**hisD – Histidinol dehydrogenase in Pseudomonas putida**

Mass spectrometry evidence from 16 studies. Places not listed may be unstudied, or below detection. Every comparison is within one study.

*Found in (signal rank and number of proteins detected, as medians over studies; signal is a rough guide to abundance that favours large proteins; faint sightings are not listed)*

  cultured cells; #360 of 2000 (16 studies, middle half 280 to 440)

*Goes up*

  Pseudomonas putida KT2440 isoprenol-producing CRISPRi strains | CRISPRi of PP_0813, PP_1769, PP_4189 vs control strain | 1.5x (n=3)

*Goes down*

  Pseudomonas putida KT2440 wild-type strain cultures | acetate vs glucose as carbon source | 1.8x (n=3)